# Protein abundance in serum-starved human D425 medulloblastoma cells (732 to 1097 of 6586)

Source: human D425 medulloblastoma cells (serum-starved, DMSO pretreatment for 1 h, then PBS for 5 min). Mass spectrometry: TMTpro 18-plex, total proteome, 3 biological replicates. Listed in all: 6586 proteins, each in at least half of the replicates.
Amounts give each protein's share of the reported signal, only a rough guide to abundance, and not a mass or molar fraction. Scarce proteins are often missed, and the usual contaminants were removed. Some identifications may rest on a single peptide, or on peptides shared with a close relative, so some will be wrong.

| gene | protein id | protein | share (%) |
| --- | --- | --- | --- |
| IGF2BP2 | Q9Y6M1 | Insulin-like growth factor 2 mRNA-binding protein 2 | 0.027 |
| SEC61B | P60468 | Protein transport protein Sec61 subunit beta | 0.026 |
| WDR43 | Q15061 | WD repeat-containing protein 43 | 0.026 |
| POLR2B | P30876 | DNA-directed RNA polymerase II subunit RPB2 | 0.026 |
| CALU | O43852 | Calumenin | 0.026 |
| EDF1 | O60869 | Endothelial differentiation-related factor 1 | 0.026 |
| ZNF326 | Q5BKZ1 | DBIRD complex subunit ZNF326 | 0.026 |
| SAE1 | Q9UBE0 | SUMO-activating enzyme subunit 1 | 0.026 |
| OCIAD2 | Q56VL3 | OCIA domain-containing protein 2 | 0.026 |
| ANXA6 | P08133 | Annexin A6 | 0.026 |
| SLIRP | Q9GZT3 | SRA stem-loop-interacting RNA-binding protein, mitochondrial | 0.026 |
| PRPS1 | P60891 | Ribose-phosphate pyrophosphokinase 1 | 0.026 |
| TPM3 | P06753 | Tropomyosin alpha-3 chain | 0.026 |
| PUM3 | Q15397 | Pumilio homolog 3 | 0.026 |
| AP2A1 | O95782 | AP-2 complex subunit alpha-1 | 0.026 |
| POR | P16435 | NADPH--cytochrome P450 reductase | 0.026 |
| ADNP | Q9H2P0 | Activity-dependent neuroprotector homeobox protein | 0.026 |
| ANKRD17 | O75179 | Ankyrin repeat domain-containing protein 17 | 0.026 |
| RPS8 | P62241 | Small ribosomal subunit protein eS8 | 0.026 |
| CHMP4B | Q9H444 | Charged multivesicular body protein 4b | 0.026 |
| RPS17 | P08708 | Small ribosomal subunit protein eS17 | 0.026 |
| RRM1 | P23921 | Ribonucleoside-diphosphate reductase large subunit | 0.026 |
| CCDC47 | Q96A33 | PAT complex subunit CCDC47 | 0.026 |
| SART1 | O43290 | U4/U6.U5 tri-snRNP-associated protein 1 | 0.026 |
| GPD2 | P43304 | Glycerol-3-phosphate dehydrogenase, mitochondrial | 0.026 |
| TXNDC12 | O95881 | Thioredoxin domain-containing protein 12 | 0.026 |
| SH3BGRL3 | Q9H299 | SH3 domain-binding glutamic acid-rich-like protein 3 | 0.026 |
| WBP11 | Q9Y2W2 | WW domain-binding protein 11 | 0.026 |
| APEH | P13798 | Acylamino-acid-releasing enzyme | 0.026 |
| EEF2K | O00418 | Eukaryotic elongation factor 2 kinase | 0.026 |
| SPART | Q8N0X7 | Spartin | 0.026 |
| EIF2S1 | P05198 | Eukaryotic translation initiation factor 2 subunit 1 | 0.026 |
| MTHFD1L | Q6UB35 | Monofunctional C1-tetrahydrofolate synthase, mitochondrial | 0.025 |
| MAGOH | P61326 | Protein mago nashi homolog | 0.025 |
| TJP1 | Q07157 | Tight junction protein 1 | 0.025 |
| NEFH | P12036 | Neurofilament heavy polypeptide | 0.025 |
| PSMB6 | P28072 | Proteasome subunit beta type-6 | 0.025 |
| NAA50 | Q9GZZ1 | N-alpha-acetyltransferase 50 | 0.025 |
| DNM2 | P50570 | Dynamin-2 | 0.025 |
| CIRBP | Q14011 | Cold-inducible RNA-binding protein | 0.025 |
| MVP | Q14764 | Major vault protein | 0.025 |
| HLTF | Q14527 | Helicase-like transcription factor | 0.025 |
| PFKP | Q01813 | ATP-dependent 6-phosphofructokinase, platelet type | 0.025 |
| CPD | O75976 | Carboxypeptidase D | 0.025 |
| GPS1 | Q13098 | COP9 signalosome complex subunit 1 | 0.025 |
| TRMT1 | Q9NXH9 | tRNA (guanine(26)-N(2))-dimethyltransferase | 0.025 |
| MAPK1 | P28482 | Mitogen-activated protein kinase 1 | 0.025 |
| CHMP1A | Q9HD42 | Charged multivesicular body protein 1a | 0.025 |
| GALNT2 | Q10471 | Polypeptide N-acetylgalactosaminyltransferase 2 | 0.025 |
| MPHOSPH10 | O00566 | U3 small nucleolar ribonucleoprotein protein MPP10 | 0.025 |
| PGAM5 | Q96HS1 | Serine/threonine-protein phosphatase PGAM5, mitochondrial | 0.025 |
| DEK | P35659 | Protein DEK | 0.025 |
| HNRNPH2 | P55795 | Heterogeneous nuclear ribonucleoprotein H2 | 0.025 |
| SMCHD1 | A6NHR9 | Structural maintenance of chromosomes flexible hinge domain-containing protein 1 | 0.025 |
| PSME3IP1 | Q9GZU8 | PSME3-interacting protein | 0.025 |
| NEDD8 | Q15843 | Ubiquitin-like protein NEDD8 | 0.025 |
| RBM39 | Q14498 | RNA-binding protein 39 | 0.025 |
| MRPL37 | Q9BZE1 | Large ribosomal subunit protein mL37 | 0.025 |
| GMPS | P49915 | GMP synthase [glutamine-hydrolyzing] | 0.025 |
| HIBCH | Q6NVY1 | 3-hydroxyisobutyryl-CoA hydrolase, mitochondrial | 0.025 |
| PNPT1 | Q8TCS8 | Polyribonucleotide nucleotidyltransferase 1, mitochondrial | 0.025 |
| EIF4G2 | P78344 | Eukaryotic translation initiation factor 4 gamma 2 | 0.025 |
| MRPL1 | Q9BYD6 | Large ribosomal subunit protein uL1m | 0.024 |
| COPS4 | Q9BT78 | COP9 signalosome complex subunit 4 | 0.024 |
| MTDH | Q86UE4 | Protein LYRIC | 0.024 |
| BMS1 | Q14692 | Ribosome biogenesis protein BMS1 homolog | 0.024 |
| SUGP2 | Q8IX01 | SURP and G-patch domain-containing protein 2 | 0.024 |
| EXOSC10 | Q01780 | Exosome complex component 10 | 0.024 |
| SARNP | P82979 | SAP domain-containing ribonucleoprotein | 0.024 |
| PLS3 | P13797 | Plastin-3 | 0.024 |
| CPSF7 | Q8N684 | Cleavage and polyadenylation specificity factor subunit 7 | 0.024 |
| AGL | P35573 | Glycogen debranching enzyme | 0.024 |
| PGLS | O95336 | 6-phosphogluconolactonase | 0.024 |
| CAST | P20810 | Calpastatin | 0.024 |
| UTP14A | Q9BVJ6 | U3 small nucleolar RNA-associated protein 14 homolog A | 0.024 |
| GRPEL1 | Q9HAV7 | GrpE protein homolog 1, mitochondrial | 0.024 |
| RPA1 | P27694 | Replication protein A 70 kDa DNA-binding subunit | 0.024 |
| NSUN2 | Q08J23 | RNA cytosine C(5)-methyltransferase NSUN2 | 0.024 |
| GRB2 | P62993 | Growth factor receptor-bound protein 2 | 0.024 |
| ZNF638 | Q14966 | Zinc finger protein 638 | 0.024 |
| POP1 | Q99575 | Ribonucleases P/MRP protein subunit POP1 | 0.024 |
| CMSS1 | Q9BQ75 | Protein CMSS1 | 0.024 |
| RPS28 | P62857 | Small ribosomal subunit protein eS28 | 0.024 |
| TMOD2 | Q9NZR1 | Tropomodulin-2 | 0.024 |
| RPL18 | Q07020 | Large ribosomal subunit protein eL18 | 0.024 |
| UBE2N | P61088 | Ubiquitin-conjugating enzyme E2 N | 0.024 |
| HK2 | P52789 | Hexokinase-2 | 0.024 |
| HSD17B10 | Q99714 | 3-hydroxyacyl-CoA dehydrogenase type-2 | 0.024 |
| PSMB4 | P28070 | Proteasome subunit beta type-4 | 0.024 |
| LSM8 | O95777 | U6 snRNA-associated Sm-like protein LSm8 | 0.024 |
| PDS5B | Q9NTI5 | Sister chromatid cohesion protein PDS5 homolog B | 0.024 |
| SUCLG2 | Q96I99 | Succinate--CoA ligase [GDP-forming] subunit beta, mitochondrial | 0.024 |
| GSR | P00390 | Glutathione reductase, mitochondrial | 0.024 |
| PSMB5 | P28074 | Proteasome subunit beta type-5 | 0.024 |
| DIAPH1 | O60610 | Protein diaphanous homolog 1 | 0.024 |
| PPAT | Q06203 | Amidophosphoribosyltransferase | 0.024 |
| UBA6 | A0AVT1 | Ubiquitin-like modifier-activating enzyme 6 | 0.024 |
| EML4 | Q9HC35 | Echinoderm microtubule-associated protein-like 4 | 0.023 |
| TUBB | P07437 | Tubulin beta chain | 0.023 |
| ACTN1 | P12814 | Alpha-actinin-1 | 0.023 |
| IPO7 | O95373 | Importin-7 | 0.023 |
| ALDH9A1 | P49189 | 4-trimethylaminobutyraldehyde dehydrogenase | 0.023 |
| SEC63 | Q9UGP8 | Translocation protein SEC63 homolog | 0.023 |
| SNRPB2 | P08579 | U2 small nuclear ribonucleoprotein B'' | 0.023 |
| SEC23IP | Q9Y6Y8 | SEC23-interacting protein | 0.023 |
| GLO1 | Q04760 | Lactoylglutathione lyase | 0.023 |
| TARDBP | Q13148 | TAR DNA-binding protein 43 | 0.023 |
| PRPF3 | O43395 | U4/U6 small nuclear ribonucleoprotein Prp3 | 0.023 |
| TMED10 | P49755 | Transmembrane emp24 domain-containing protein 10 | 0.023 |
| SCRIB | Q14160 | Protein scribble homolog | 0.023 |
| SUPT5H | O00267 | Transcription elongation factor SPT5 | 0.023 |
| CKMT1A | P12532 | Creatine kinase U-type, mitochondrial | 0.023 |
| EIF6 | P56537 | Eukaryotic translation initiation factor 6 | 0.023 |
| HNRNPAB | Q99729 | Heterogeneous nuclear ribonucleoprotein A/B | 0.023 |
| CSTF1 | Q05048 | Cleavage stimulation factor subunit 1 | 0.023 |
| CMTR1 | Q8N1G2 | Cap-specific mRNA (nucleoside-2'-O-)-methyltransferase 1 | 0.023 |
| KLC1 | Q07866 | Kinesin light chain 1 | 0.023 |
| PTMS | P20962 | Parathymosin | 0.023 |
| PALMD | Q9NP74 | Palmdelphin | 0.023 |
| TBCB | Q99426 | Tubulin-folding cofactor B | 0.023 |
| PIR | O00625 | Pirin | 0.023 |
| GTF2F1 | P35269 | General transcription factor IIF subunit 1 | 0.023 |
| SRSF11 | Q05519 | Serine/arginine-rich splicing factor 11 | 0.023 |
| STAU1 | O95793 | Double-stranded RNA-binding protein Staufen homolog 1 | 0.023 |
| ECPAS | Q5VYK3 | Proteasome adapter and scaffold protein ECM29 | 0.023 |
| PRPF31 | Q8WWY3 | U4/U6 small nuclear ribonucleoprotein Prp31 | 0.023 |
| CARM1 | Q86X55 | Histone-arginine methyltransferase CARM1 | 0.023 |
| BRD4 | O60885 | Bromodomain-containing protein 4 | 0.023 |
| PITRM1 | Q5JRX3 | Presequence protease, mitochondrial | 0.023 |
| PITPNB | P48739 | Phosphatidylinositol transfer protein beta isoform | 0.023 |
| ECHS1 | P30084 | Enoyl-CoA hydratase, mitochondrial | 0.023 |
| BOLA2 | Q9H3K6 | BolA-like protein 2 | 0.023 |
| HDGFL2 | Q7Z4V5 | Hepatoma-derived growth factor-related protein 2 | 0.023 |
| COX4I1 | P13073 | Cytochrome c oxidase subunit 4 isoform 1, mitochondrial | 0.023 |
| XPO1 | O14980 | Exportin-1 | 0.023 |
| OCIAD1 | Q9NX40 | OCIA domain-containing protein 1 | 0.023 |
| CDC73 | Q6P1J9 | Parafibromin | 0.023 |
| RRP1B | Q14684 | Ribosomal RNA processing protein 1 homolog B | 0.023 |
| ETF1 | P62495 | Eukaryotic peptide chain release factor subunit 1 | 0.023 |
| TBRG4 | Q969Z0 | FAST kinase domain-containing protein 4 | 0.022 |
| WDR33 | Q9C0J8 | pre-mRNA 3' end processing protein WDR33 | 0.022 |
| NMT1 | P30419 | Glycylpeptide N-tetradecanoyltransferase 1 | 0.022 |
| PFKL | P17858 | ATP-dependent 6-phosphofructokinase, liver type | 0.022 |
| SLC38A5 | Q8WUX1 | Sodium-coupled neutral amino acid transporter 5 | 0.022 |
| EIF3E | P60228 | Eukaryotic translation initiation factor 3 subunit E | 0.022 |
| TPT1 | P13693 | Translationally-controlled tumor protein | 0.022 |
| PUS7 | Q96PZ0 | Pseudouridylate synthase 7 homolog | 0.022 |
| RNPS1 | Q15287 | RNA-binding protein with serine-rich domain 1 | 0.022 |
| NDUFA4 | O00483 | Cytochrome c oxidase subunit NDUFA4 | 0.022 |
| RECQL | P46063 | ATP-dependent DNA helicase Q1 | 0.022 |
| HPDL | Q96IR7 | 4-hydroxyphenylpyruvate dioxygenase-like protein | 0.022 |
| USP9X | Q93008 | Ubiquitin carboxyl-terminal hydrolase 9X | 0.022 |
| MRPS26 | Q9BYN8 | Small ribosomal subunit protein mS26 | 0.022 |
| SRP72 | O76094 | Signal recognition particle subunit SRP72 | 0.022 |
| PKN2 | Q16513 | Serine/threonine-protein kinase N2 | 0.022 |
| SEC24C | P53992 | Protein transport protein Sec24C | 0.022 |
| NOL6 | Q9H6R4 | Nucleolar protein 6 | 0.022 |
| ADSS2 | P30520 | Adenylosuccinate synthetase isozyme 2 | 0.022 |
| PSMD4 | P55036 | 26S proteasome non-ATPase regulatory subunit 4 | 0.022 |
| RAB8A | P61006 | Ras-related protein Rab-8A | 0.022 |
| SUGT1 | Q9Y2Z0 | Protein SGT1 homolog | 0.022 |
| OLA1 | Q9NTK5 | Obg-like ATPase 1 | 0.022 |
| LSM7 | Q9UK45 | U6 snRNA-associated Sm-like protein LSm7 | 0.022 |
| LIG3 | P49916 | DNA ligase 3 | 0.022 |
| HSD17B12 | Q53GQ0 | Very-long-chain 3-oxoacyl-CoA reductase | 0.022 |
| MRE11 | P49959 | Double-strand break repair protein MRE11 | 0.022 |
| LRRC47 | Q8N1G4 | Leucine-rich repeat-containing protein 47 | 0.022 |
| KPNA3 | O00505 | Importin subunit alpha-4 | 0.022 |
| PPAN | Q9NQ55 | Suppressor of SWI4 1 homolog | 0.022 |
| UBE2M | P61081 | NEDD8-conjugating enzyme Ubc12 | 0.022 |
| FARSA | Q9Y285 | Phenylalanine--tRNA ligase alpha subunit | 0.022 |
| NLN | Q9BYT8 | Neurolysin, mitochondrial | 0.021 |
| RPAP3 | Q9H6T3 | RNA polymerase II-associated protein 3 | 0.021 |
| GAA | P10253 | Lysosomal alpha-glucosidase | 0.021 |
| CBX3 | Q13185 | Chromobox protein homolog 3 | 0.021 |
| EIF4G3 | O43432 | Eukaryotic translation initiation factor 4 gamma 3 | 0.021 |
| STOML2 | Q9UJZ1 | Stomatin-like protein 2, mitochondrial | 0.021 |
| FLOT2 | Q14254 | Flotillin-2 | 0.021 |
| NUP155 | O75694 | Nuclear pore complex protein Nup155 | 0.021 |
| POLDIP2 | Q9Y2S7 | Polymerase delta-interacting protein 2 | 0.021 |
| CLPX | O76031 | ATP-dependent clpX-like chaperone, mitochondrial | 0.021 |
| SLC25A24 | Q6NUK1 | Mitochondrial adenyl nucleotide antiporter SLC25A24 | 0.021 |
| SRM | P19623 | Spermidine synthase | 0.021 |
| KIF4A | O95239 | Chromosome-associated kinesin KIF4A | 0.021 |
| NCLN | Q969V3 | BOS complex subunit NCLN | 0.021 |
| H2BC12L | P57053 | Histone H2B type F-S | 0.021 |
| MSH2 | P43246 | DNA mismatch repair protein Msh2 | 0.021 |
| NAPA | P54920 | Alpha-soluble NSF attachment protein | 0.021 |
| CLNS1A | P54105 | Methylosome subunit pICln | 0.021 |
| TTLL12 | Q14166 | Tubulin--tyrosine ligase-like protein 12 | 0.021 |
| SPCS2 | Q15005 | Signal peptidase complex subunit 2 | 0.021 |
| BOD1L1 | Q8NFC6 | Biorientation of chromosomes in cell division protein 1-like 1 | 0.021 |
| SCP2 | P22307 | Sterol carrier protein 2 | 0.021 |
| EIF3H | O15372 | Eukaryotic translation initiation factor 3 subunit H | 0.021 |
| VRK1 | Q99986 | Serine/threonine-protein kinase VRK1 | 0.021 |
| MRPL12 | P52815 | Large ribosomal subunit protein bL12m | 0.021 |
| SRP9 | P49458 | Signal recognition particle 9 kDa protein | 0.021 |
| RBM28 | Q9NW13 | RNA-binding protein 28 | 0.021 |
| TP53BP1 | Q12888 | TP53-binding protein 1 | 0.021 |
| STT3B | Q8TCJ2 | Dolichyl-diphosphooligosaccharide--protein glycosyltransferase subunit STT3B | 0.021 |
| SF3A2 | Q15428 | Splicing factor 3A subunit 2 | 0.021 |
| PFDN1 | O60925 | Prefoldin subunit 1 | 0.021 |
| KIF1B | O60333 | Kinesin-like protein KIF1B | 0.021 |
| ZC3H15 | Q8WU90 | Zinc finger CCCH domain-containing protein 15 | 0.021 |
| SCML2 | Q9UQR0 | Sex comb on midleg-like protein 2 | 0.021 |
| LSM6 | P62312 | U6 snRNA-associated Sm-like protein LSm6 | 0.021 |
| PPIL1 | Q9Y3C6 | Peptidyl-prolyl cis-trans isomerase-like 1 | 0.021 |
| PAK1IP1 | Q9NWT1 | p21-activated protein kinase-interacting protein 1 | 0.021 |
| USP7 | Q93009 | Ubiquitin carboxyl-terminal hydrolase 7 | 0.021 |
| ABCF3 | Q9NUQ8 | ATP-binding cassette sub-family F member 3 | 0.021 |
| ACADVL | P49748 | Very long-chain specific acyl-CoA dehydrogenase, mitochondrial | 0.021 |
| UBR5 | O95071 | E3 ubiquitin-protein ligase UBR5 | 0.021 |
| UQCRC1 | P31930 | Cytochrome b-c1 complex subunit 1, mitochondrial | 0.021 |
| STT3A | P46977 | Dolichyl-diphosphooligosaccharide--protein glycosyltransferase subunit STT3A | 0.021 |
| PFDN2 | Q9UHV9 | Prefoldin subunit 2 | 0.02 |
| NUP205 | Q92621 | Nuclear pore complex protein Nup205 | 0.02 |
| NUCB2 | P80303 | Nucleobindin-2 | 0.02 |
| ARGLU1 | Q9NWB6 | Arginine and glutamate-rich protein 1 | 0.02 |
| CTNND1 | O60716 | Catenin delta-1 | 0.02 |
| ATP6V1B2 | P21281 | V-type proton ATPase subunit B, brain isoform | 0.02 |
| TCERG1 | O14776 | Transcription elongation regulator 1 | 0.02 |
| YLPM1 | P49750 | YLP motif-containing protein 1 | 0.02 |
| NDRG1 | Q92597 | Protein NDRG1 | 0.02 |
| NUFIP2 | Q7Z417 | FMR1-interacting protein NUFIP2 | 0.02 |
| MDN1 | Q9NU22 | Midasin | 0.02 |
| HP1BP3 | Q5SSJ5 | Heterochromatin protein 1-binding protein 3 | 0.02 |
| RANGAP1 | P46060 | Ran GTPase-activating protein 1 | 0.02 |
| ADSL | P30566 | Adenylosuccinate lyase | 0.02 |
| RPS15 | P62841 | Small ribosomal subunit protein uS19 | 0.02 |
| MAPK4 | P31152 | Mitogen-activated protein kinase 4 | 0.02 |
| PHPT1 | Q9NRX4 | 14 kDa phosphohistidine phosphatase | 0.02 |
| AHCYL1 | O43865 | S-adenosylhomocysteine hydrolase-like protein 1 | 0.02 |
| SRPK1 | Q96SB4 | SRSF protein kinase 1 | 0.02 |
| CNOT1 | A5YKK6 | CCR4-NOT transcription complex subunit 1 | 0.02 |
| DDX6 | P26196 | Probable ATP-dependent RNA helicase DDX6 | 0.02 |
| ATP13A1 | Q9HD20 | Endoplasmic reticulum transmembrane helix translocase | 0.02 |
| PLEKHA5 | Q9HAU0 | Pleckstrin homology domain-containing family A member 5 | 0.02 |
| WARS1 | P23381 | Tryptophan--tRNA ligase, cytoplasmic | 0.02 |
| ROCK2 | O75116 | Rho-associated protein kinase 2 | 0.02 |
| HSBP1 | O75506 | Heat shock factor-binding protein 1 | 0.02 |
| NDUFV1 | P49821 | NADH dehydrogenase [ubiquinone] flavoprotein 1, mitochondrial | 0.02 |
| SEC23B | Q15437 | Protein transport protein Sec23B | 0.02 |
| MOGS | Q13724 | Mannosyl-oligosaccharide glucosidase | 0.02 |
| SH3GL1 | Q99961 | Endophilin-A2 | 0.02 |
| NUP153 | P49790 | Nuclear pore complex protein Nup153 | 0.02 |
| EDC4 | Q6P2E9 | Enhancer of mRNA-decapping protein 4 | 0.02 |
| RTF1 | Q92541 | RNA polymerase-associated protein RTF1 homolog | 0.02 |
| PRKAR1A | P10644 | cAMP-dependent protein kinase type I-alpha regulatory subunit | 0.02 |
| RPL38 | P63173 | Large ribosomal subunit protein eL38 | 0.02 |
| MRPS9 | P82933 | Small ribosomal subunit protein uS9m | 0.02 |
| SGTA | O43765 | Small glutamine-rich tetratricopeptide repeat-containing protein alpha | 0.02 |
| ACOT9 | Q9Y305 | Acyl-coenzyme A thioesterase 9, mitochondrial | 0.02 |
| WDR36 | Q8NI36 | WD repeat-containing protein 36 | 0.02 |
| DNTTIP2 | Q5QJE6 | Deoxynucleotidyltransferase terminal-interacting protein 2 | 0.02 |
| HEATR1 | Q9H583 | HEAT repeat-containing protein 1 | 0.02 |
| CENPF | P49454 | Centromere protein F | 0.02 |
| CLASP1 | Q7Z460 | CLIP-associating protein 1 | 0.02 |
| SNRPF | P62306 | Small nuclear ribonucleoprotein F | 0.02 |
| TSFM | P43897 | Elongation factor Ts, mitochondrial | 0.02 |
| UBXN4 | Q92575 | UBX domain-containing protein 4 | 0.019 |
| FDPS | P14324 | Farnesyl pyrophosphate synthase | 0.019 |
| ATP5MG | O75964 | ATP synthase F(0) complex subunit g, mitochondrial | 0.019 |
| USP10 | Q14694 | Ubiquitin carboxyl-terminal hydrolase 10 | 0.019 |
| SF3B6 | Q9Y3B4 | Splicing factor 3B subunit 6 | 0.019 |
| MT-CO2 | P00403 | Cytochrome c oxidase subunit 2 | 0.019 |
| RIF1 | Q5UIP0 | Telomere-associated protein RIF1 | 0.019 |
| PAK2 | Q13177 | Serine/threonine-protein kinase PAK 2 | 0.019 |
| CLIC4 | Q9Y696 | Chloride intracellular channel protein 4 | 0.019 |
| PSMA7 | O14818 | Proteasome subunit alpha type-7 | 0.019 |
| GOLGA4 | Q13439 | Golgin subfamily A member 4 | 0.019 |
| OTUB1 | Q96FW1 | Ubiquitin thioesterase OTUB1 | 0.019 |
| THOC2 | Q8NI27 | THO complex subunit 2 | 0.019 |
| YTHDF3 | Q7Z739 | YTH domain-containing family protein 3 | 0.019 |
| KDM3B | Q7LBC6 | Lysine-specific demethylase 3B | 0.019 |
| SRP68 | Q9UHB9 | Signal recognition particle subunit SRP68 | 0.019 |
| SWAP70 | Q9UH65 | Switch-associated protein 70 | 0.019 |
| RRP1 | P56182 | Ribosomal RNA processing protein 1 homolog A | 0.019 |
| RO60 | P10155 | RNA-binding protein RO60 | 0.019 |
| NAA10 | P41227 | N-alpha-acetyltransferase 10 | 0.019 |
| ST13 | P50502 | Hsc70-interacting protein | 0.019 |
| MRPS28 | Q9Y2Q9 | Small ribosomal subunit protein bS1m | 0.019 |
| RPS12 | P25398 | Small ribosomal subunit protein eS12 | 0.019 |
| PPP5C | P53041 | Serine/threonine-protein phosphatase 5 | 0.019 |
| ARCN1 | P48444 | Coatomer subunit delta | 0.019 |
| PDAP1 | Q13442 | 28 kDa heat- and acid-stable phosphoprotein | 0.019 |
| IMPG2 | Q9BZV3 | Interphotoreceptor matrix proteoglycan 2 | 0.019 |
| EML1 | O00423 | Echinoderm microtubule-associated protein-like 1 | 0.019 |
| MFAP1 | P55081 | Microfibrillar-associated protein 1 | 0.019 |
| PBRM1 | Q86U86 | Protein polybromo-1 | 0.019 |
| DDX27 | Q96GQ7 | Probable ATP-dependent RNA helicase DDX27 | 0.019 |
| MRPL11 | Q9Y3B7 | Large ribosomal subunit protein uL11m | 0.019 |
| BPTF | Q12830 | Nucleosome-remodeling factor subunit BPTF | 0.019 |
| PRPSAP2 | O60256 | Phosphoribosyl pyrophosphate synthase-associated protein 2 | 0.019 |
| CELF1 | Q92879 | CUGBP Elav-like family member 1 | 0.019 |
| AIPL1 | Q9NZN9 | Aryl-hydrocarbon-interacting protein-like 1 | 0.019 |
| SYMPK | Q92797 | Symplekin | 0.019 |
| ELOA | Q14241 | Elongin-A | 0.019 |
| PPP1R10 | Q96QC0 | Serine/threonine-protein phosphatase 1 regulatory subunit 10 | 0.019 |
| CCDC86 | Q9H6F5 | Coiled-coil domain-containing protein 86 | 0.019 |
| TUBA4A | P68366 | Tubulin alpha-4A chain | 0.019 |
| RAC1 | P63000 | Ras-related C3 botulinum toxin substrate 1 | 0.019 |
| CLUH | O75153 | Clustered mitochondria protein homolog | 0.018 |
| CADPS | Q9ULU8 | Calcium-dependent secretion activator 1 | 0.018 |
| TRMT10C | Q7L0Y3 | tRNA methyltransferase 10 homolog C | 0.018 |
| SLC25A22 | Q9H936 | Mitochondrial glutamate carrier 1 | 0.018 |
| CASKIN2 | Q8WXE0 | Caskin-2 | 0.018 |
| IARS2 | Q9NSE4 | Isoleucine--tRNA ligase, mitochondrial | 0.018 |
| IDH3A | P50213 | Isocitrate dehydrogenase [NAD] subunit alpha, mitochondrial | 0.018 |
| EMD | P50402 | Emerin | 0.018 |
| CIP2A | Q8TCG1 | Protein CIP2A | 0.018 |
| CHMP2A | O43633 | Charged multivesicular body protein 2a | 0.018 |
| ZFR | Q96KR1 | Zinc finger RNA-binding protein | 0.018 |
| XPO5 | Q9HAV4 | Exportin-5 | 0.018 |
| CEP170 | Q5SW79 | Centrosomal protein of 170 kDa | 0.018 |
| CSNK2B | P67870 | Casein kinase II subunit beta | 0.018 |
| SUPT6H | Q7KZ85 | Transcription elongation factor SPT6 | 0.018 |
| TXLNG | Q9NUQ3 | Gamma-taxilin | 0.018 |
| SUMO2 | P61956 | Small ubiquitin-related modifier 2 | 0.018 |
| WDR18 | Q9BV38 | WD repeat-containing protein 18 | 0.018 |
| TSG101 | Q99816 | Tumor susceptibility gene 101 protein | 0.018 |
| GLUL | P15104 | Glutamine synthetase | 0.018 |
| RFC4 | P35249 | Replication factor C subunit 4 | 0.018 |
| RPS14 | P62263 | Small ribosomal subunit protein uS11 | 0.018 |
| PDHX | O00330 | Pyruvate dehydrogenase protein X component, mitochondrial | 0.018 |
| FUBP3 | Q96I24 | Far upstream element-binding protein 3 | 0.018 |
| ANP32A | P39687 | Acidic leucine-rich nuclear phosphoprotein 32 family member A | 0.018 |
| TSNAX | Q99598 | Translin-associated protein X | 0.018 |
| ACADSB | P45954 | Short/branched chain specific acyl-CoA dehydrogenase, mitochondrial | 0.018 |
| POGZ | Q7Z3K3 | Pogo transposable element with ZNF domain | 0.018 |
| UBE2O | Q9C0C9 | (E3-independent) E2 ubiquitin-conjugating enzyme | 0.018 |
| LYPLA1 | O75608 | Acyl-protein thioesterase 1 | 0.018 |
| PHF6 | Q8IWS0 | PHD finger protein 6 | 0.018 |
| PAFAH1B1 | P43034 | Platelet-activating factor acetylhydrolase IB subunit beta | 0.018 |
| LARP7 | Q4G0J3 | La-related protein 7 | 0.018 |
| CSTF3 | Q12996 | Cleavage stimulation factor subunit 3 | 0.018 |
| SRPRA | P08240 | Signal recognition particle receptor subunit alpha | 0.018 |
| ACTL6A | O96019 | Actin-like protein 6A | 0.018 |
| OPA1 | O60313 | Dynamin-like GTPase OPA1, mitochondrial | 0.018 |
| ZC3H11A | O75152 | Zinc finger CCCH domain-containing protein 11A | 0.018 |
| EIF5 | P55010 | Eukaryotic translation initiation factor 5 | 0.018 |
| CTPS1 | P17812 | CTP synthase 1 | 0.018 |
| CDK11B | P21127 | Cyclin-dependent kinase 11B | 0.018 |
| LYAR | Q9NX58 | Cell growth-regulating nucleolar protein | 0.018 |
| SSBP1 | Q04837 | Single-stranded DNA-binding protein, mitochondrial | 0.018 |
| ALDH2 | P05091 | Aldehyde dehydrogenase, mitochondrial | 0.018 |
| TTC1 | Q99614 | Tetratricopeptide repeat protein 1 | 0.018 |
| CBS | P35520 | Cystathionine beta-synthase | 0.018 |
| GPKOW | Q92917 | G-patch domain and KOW motifs-containing protein | 0.018 |
| TOMM34 | Q15785 | Mitochondrial import receptor subunit TOM34 | 0.018 |
| SUCLG1 | P53597 | Succinate--CoA ligase [ADP/GDP-forming] subunit alpha, mitochondrial | 0.017 |
| PACSIN2 | Q9UNF0 | Protein kinase C and casein kinase substrate in neurons protein 2 | 0.017 |
| UCK2 | Q9BZX2 | Uridine-cytidine kinase 2 | 0.017 |
| DDX41 | Q9UJV9 | Probable ATP-dependent RNA helicase DDX41 | 0.017 |
| C11orf98 | E9PRG8 | Uncharacterized protein C11orf98 | 0.017 |
| ESD | P10768 | S-formylglutathione hydrolase | 0.017 |
| NUP133 | Q8WUM0 | Nuclear pore complex protein Nup133 | 0.017 |
| CASK | O14936 | Peripheral plasma membrane protein CASK | 0.017 |
| TMED9 | Q9BVK6 | Transmembrane emp24 domain-containing protein 9 | 0.017 |
| ENSA | O43768 | Alpha-endosulfine | 0.017 |
| ABCB7 | O75027 | Iron-sulfur clusters transporter ABCB7, mitochondrial | 0.017 |
| EIF2B3 | Q9NR50 | Translation initiation factor eIF2B subunit gamma | 0.017 |
| CYP51A1 | Q16850 | Lanosterol 14-alpha demethylase | 0.017 |
| SNCA | P37840 | Alpha-synuclein | 0.017 |
| APMAP | Q9HDC9 | Adipocyte plasma membrane-associated protein | 0.017 |
| TMX1 | Q9H3N1 | Thioredoxin-related transmembrane protein 1 | 0.017 |
| PDLIM1 | O00151 | PDZ and LIM domain protein 1 | 0.017 |